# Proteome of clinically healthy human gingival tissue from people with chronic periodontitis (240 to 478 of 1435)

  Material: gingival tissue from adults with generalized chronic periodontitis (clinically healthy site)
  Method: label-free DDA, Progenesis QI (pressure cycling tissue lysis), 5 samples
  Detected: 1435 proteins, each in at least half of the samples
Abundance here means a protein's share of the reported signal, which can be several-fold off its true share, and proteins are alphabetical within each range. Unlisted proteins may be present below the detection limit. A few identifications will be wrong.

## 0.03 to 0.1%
Alpha-2-macroglobulin (A2M/PZP); Actin-related protein 3 (ACTR3/ACTR3B); Apolipoprotein A-II (APOA2); F-actin-capping protein subunit alpha-1 (CAPZA1); T-complex protein 1 subunit zeta (CCT6A); Cytochrome c oxidase subunit 5A, mitochondrial (COX5A); Envoplakin (EVPL); Plastin-2 (LCP1); Moesin (MSN); Proteasome activator complex subunit 1 (PSME1); Small ribosomal subunit protein eS12 (RPS12); Small ribosomal subunit protein eS17 (RPS17); Zinc finger protein 185 (ZNF185).

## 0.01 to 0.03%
Aconitate hydratase, mitochondrial (ACO2); Alpha-actinin-1 (ACTN1/ACTN3); Alpha-centractin (ACTR1A/ACTR1B); Actin-related protein 2 (ACTR2); Adipogenesis regulatory factor (ADIRF); Alpha-2-HS-glycoprotein (AHSG); Annexin A11 (ANXA11/ANXA13); Annexin A4 (ANXA4); Annexin A6 (ANXA6); Annexin A8-like protein 1 (ANXA8L1); Rho GTPase-activating protein 1 (ARHGAP1); Actin-related protein 2/3 complex subunit 2 (ARPC2); Actin-related protein 2/3 complex subunit 4 (ARPC4); Sodium/potassium-transporting ATPase subunit alpha-1 (ATP1A1/ATP1A3/ATP1A4/…); ATP synthase F(1) complex subunit delta, mitochondrial (ATP5F1D); ATP synthase peripheral stalk subunit b, mitochondrial (ATP5PB); ATP synthase peripheral stalk subunit d, mitochondrial (ATP5PD); ATP synthase peripheral stalk subunit OSCP, mitochondrial (ATP5PO); Brain acid soluble protein 1 (BASP1); Flavin reductase (NADPH) (BLVRB).
Transcription factor BTF3 (BTF3); Complement component 1 Q subcomponent-binding protein, mitochondrial (C1QBP); Complement C4-B (C4B); Carbonic anhydrase 2 (CA2); Caldesmon (CALD1); Calmodulin-like protein 5 (CALML5); Calnexin (CANX); Calpain-1 catalytic subunit (CAPN1); Calpain small subunit 1 (CAPNS1); Catalase (CAT); T-complex protein 1 subunit beta (CCT2/HAS1); T-complex protein 1 subunit gamma (CCT3); T-complex protein 1 subunit epsilon (CCT5); T-complex protein 1 subunit theta (CCT8); Cadherin-1 (CDH1); Cold-inducible RNA-binding protein (CIRBP); Calponin-2 (CNN2); Collagen alpha-1(XVIII) chain (COL18A1); Collagen alpha-1(III) chain (COL3A1); Coronin-1A (CORO1A).
Cytochrome c oxidase subunit 7A2, mitochondrial (COX7A2); Mast cell carboxypeptidase A (CPA3); Cellular retinoic acid-binding protein 2 (CRABP2); Alpha-crystallin B chain (CRYAB); Citrate synthase, mitochondrial (CS); Catenin alpha-1 (CTNNA1/CTNNA3); Catenin beta-1 (CTNNB1); Catenin delta-1 (CTNND1); Cathepsin B (CTSB); Cathepsin D (CTSD); Src substrate cortactin (CTTN); Protein CutA (CUTA); Dynactin subunit 2 (DCTN2); Dolichyl-diphosphooligosaccharide--protein glycosyltransferase 48 kDa subunit (DDOST); ATP-dependent RNA helicase DDX3X (DDX3X/DDX3Y/DDX4); Destrin (DSTN); Cytoplasmic dynein 1 heavy chain 1 (DYNC1H1); Dynein light chain 1, cytoplasmic (DYNLL1/DYNLL2); Elongation factor 1-beta (EEF1B2); Elongation factor 1-delta (EEF1D).
Eukaryotic initiation factor 4A-I (EIF4A1); Eukaryotic translation initiation factor 4H (EIF4H); Eukaryotic translation initiation factor 6 (EIF6); ERO1-like protein alpha (ERO1A); Electron transfer flavoprotein subunit alpha, mitochondrial (ETFA); Coagulation factor XIII A chain (F13A1); Niban-like protein 1 (FAM129B); Fatty acid synthase (FASN); Fumarate hydratase, mitochondrial (FH); Peptidyl-prolyl cis-trans isomerase FKBP1A (FKBP1A); Filamin-B (FLNB); Fascin (FSCN1); Neutral alpha-glucosidase AB (GANAB); Guanine nucleotide-binding protein G(I)/G(S)/G(T) subunit beta-1 (GNB1); Guanine nucleotide-binding protein G(I)/G(S)/G(T) subunit beta-2 (GNB2/GNB3); Histone H3.1 (H3C1); Hydroxyacyl-coenzyme A dehydrogenase, mitochondrial (HADH); Trifunctional enzyme subunit alpha, mitochondrial (HADHA); Hepatoma-derived growth factor (HDGF); HLA class I histocompatibility antigen, C alpha chain (HLA-C).
High mobility group protein B1 (HMGB1/SP100); Heterogeneous nuclear ribonucleoprotein D0 (HNRNPD); Heterogeneous nuclear ribonucleoprotein D-like (HNRNPDL); Heterogeneous nuclear ribonucleoprotein F (HNRNPF); Heterogeneous nuclear ribonucleoprotein H2 (HNRNPH2); Heterogeneous nuclear ribonucleoprotein M (HNRNPM); 3-hydroxyacyl-CoA dehydrogenase type-2 (HSD17B10); Stress-70 protein, mitochondrial (HSPA9); 10 kDa heat shock protein, mitochondrial (HSPE1); Basement membrane-specific heparan sulfate proteoglycan core protein (HSPG2); Ig heavy chain V-III region TRO (HV301_HUMAN); Isocitrate dehydrogenase [NADP] cytoplasmic (IDH1); Isocitrate dehydrogenase [NADP], mitochondrial (IDH2); Immunoglobulin heavy constant alpha 2 (IGHA2); Immunoglobulin heavy constant gamma 3 (IGHG3); Immunoglobulin heavy constant mu (IGHM); Immunoglobulin kappa variable 1-5 (IGKV1-5); Interleukin enhancer-binding factor 2 (ILF2); Inter-alpha-trypsin inhibitor heavy chain H1 (ITIH1); Inter-alpha-trypsin inhibitor heavy chain H2 (ITIH2).
Importin subunit alpha-4 (KPNA3); Importin subunit beta-1 (KPNB1); Keratin, type II cytoskeletal 78 (KRT78); Keratinocyte differentiation-associated protein (KRTDAP); Ig kappa chain V-II region TEW (KV204_HUMAN); Ig kappa chain V-IV region Len (KV402_HUMAN); L-lactate dehydrogenase B chain (LDHB); Lamin-B1 (LMNB1); Ig lambda chain V-III region LOI (LV302_HUMAN); Core histone macro-H2A.1 (MACROH2A1); Cytochrome c oxidase subunit 2 (MT-CO2); Myotrophin (MTPN); Major vault protein (MVP); Marginal zone B- and B1-cell-specific protein (MZB1); Nascent polypeptide-associated complex subunit alpha, muscle-specific form (NACA); Nicotinamide phosphoribosyltransferase (NAMPT); F-box only protein 50 (NCCRP1); Protein NDRG1 (NDRG1); Na(+)/H(+) exchange regulatory cofactor NHE-RF1 (NHERF1); Nucleoside diphosphate kinase A (NME1).
Nucleoside diphosphate kinase B (NME2); Non-POU domain-containing octamer-binding protein (NONO); Proliferation-associated protein 2G4 (PA2G4); Polyadenylate-binding protein 1 (PABPC1/PABPC3/PABPC4); Poly(rC)-binding protein 2 (PCBP2); PDZ and LIM domain protein 1 (PDLIM1); Phosphopentomutase (PGM2); Prohibitin (PHB); Prohibitin-2 (PHB2); Perilipin-3 (PLIN3); Plastin-3 (PLS3/PLS1); Inorganic pyrophosphatase (PPA1); Serine/threonine-protein phosphatase 2A catalytic subunit alpha isoform (PPP2CA/PPP2CB); Serine/threonine-protein phosphatase 2A 65 kDa regulatory subunit A alpha isoform (PPP2R1A); Thioredoxin-dependent peroxide reductase, mitochondrial (PRDX3); Proteasome subunit alpha type-5 (PSMA5); Proteasome subunit alpha type-7 (PSMA7); Proteasome activator complex subunit 2 (PSME2); Prostaglandin reductase 1 (PTGR1); Polymerase I and transcript release factor (PTRF).
Ras-related protein Rab-11B (RAB11B/RAB11A); Ras-related protein Rab-1A (RAB1A/RAB13/RAB35/…); Ras-related protein Rab-1B (RAB1B/RAB1C); Ras-related protein Rab-7a (RAB7A); GTP-binding nuclear protein Ran (RAN); RNA-binding motif protein, X chromosome (RBMX/RBMXL3); Ribonuclease inhibitor (RNH1); Large ribosomal subunit protein uL16 (RPL10); Large ribosomal subunit protein uL1 (RPL10A); Large ribosomal subunit protein eL13 (RPL13); Large ribosomal subunit protein eL14 (RPL14); Large ribosomal subunit protein uL22 (RPL17); Large ribosomal subunit protein eL18 (RPL18); Large ribosomal subunit protein eL19 (RPL19); Large ribosomal subunit protein eL22 (RPL22); Large ribosomal subunit protein uL14 (RPL23); Large ribosomal subunit protein eL27 (RPL27); Large ribosomal subunit protein uL15 (RPL27A); Large ribosomal subunit protein eL29 (RPL29); Large ribosomal subunit protein uL3 (RPL3/RPL3L).
Large ribosomal subunit protein uL4 (RPL4); Large ribosomal subunit protein uL18 (RPL5); Large ribosomal subunit protein eL6 (RPL6); Large ribosomal subunit protein uL30 (RPL7); Large ribosomal subunit protein eL8 (RPL7A); Large ribosomal subunit protein uL2 (RPL8); Dolichyl-diphosphooligosaccharide--protein glycosyltransferase subunit 1 (RPN1); Dolichyl-diphosphooligosaccharide--protein glycosyltransferase subunit 2 (RPN2); Small ribosomal subunit protein eS10 (RPS10); Small ribosomal subunit protein uS15 (RPS13); Small ribosomal subunit protein uS19 (RPS15); Small ribosomal subunit protein uS8 (RPS15A); Small ribosomal subunit protein uS9 (RPS16); Small ribosomal subunit protein uS13 (RPS18); Small ribosomal subunit protein eS19 (RPS19); Small ribosomal subunit protein uS5 (RPS2); Small ribosomal subunit protein uS10 (RPS20); Small ribosomal subunit protein eS25 (RPS25); Small ribosomal subunit protein eS1 (RPS3A); Small ribosomal subunit protein eS4, X isoform (RPS4X).
Small ribosomal subunit protein eS6 (RPS6); Small ribosomal subunit protein eS8 (RPS8); Small ribosomal subunit protein uS4 (RPS9); Repetin (RPTN); Ribosome-binding protein 1 (RRBP1/NIN); Protein S100-A4 (S100A4); Septin-2 (SEPTIN2); Septin-7 (SEPTIN7/SEPTIN14/SEPTIN6); Leukocyte elastase inhibitor (SERPINB1/SERPINB9/SERPINI2); Serpin B3 (SERPINB3); Pigment epithelium-derived factor (SERPINF1); Splicing factor, proline- and glutamine-rich (SFPQ); SH3 domain-binding glutamic acid-rich-like protein 3 (SH3BGRL3); Phosphate carrier protein, mitochondrial (SLC25A3); ADP/ATP translocase 2 (SLC25A5); ADP/ATP translocase 3 (SLC25A6); Staphylococcal nuclease domain-containing protein 1 (SND1); Cornifin-A (SPRR1A); Small proline-rich protein 2A (SPRR2A/SPRR2G); Spectrin alpha chain, non-erythrocytic 1 (SPTAN1).
Stomatin (STOM); Activated RNA polymerase II transcriptional coactivator p15 (SUB1); Small ubiquitin-related modifier 2 (SUMO2/SUMO4); Heterogeneous nuclear ribonucleoprotein Q (SYNCRIP); Tumor-associated calcium signal transducer 2 (TACSTD2); T-complex protein 1 subunit alpha (TCP1); Protein-glutamine gamma-glutamyltransferase K (TGM1); Talin-1 (TLN1/TLN2); Thymosin beta-10 (TMSB10); Tropomyosin alpha-3 chain (TPM3); Tripeptidyl-peptidase 1 (TPP1); Transcription intermediary factor 1-beta (TRIM28); Tubulin alpha-1C chain (TUBA1C/TUBA4B); Tubulin beta-4B chain (TUBB4B); Tubulin beta-6 chain (TUBB6); Elongation factor Tu, mitochondrial (TUFM); Thioredoxin domain-containing protein 5 (TXNDC5); Thymidine phosphorylase (TYMP); Cytochrome b-c1 complex subunit 1, mitochondrial (UQCRC1); Cytochrome b-c1 complex subunit 2, mitochondrial (UQCRC2).
Vinculin (VCL); Vitronectin (VTN); X-ray repair cross-complementing protein 5 (XRCC5); X-ray repair cross-complementing protein 6 (XRCC6); Y-box-binding protein 1 (YBX1); Y-box-binding protein 3 (YBX3).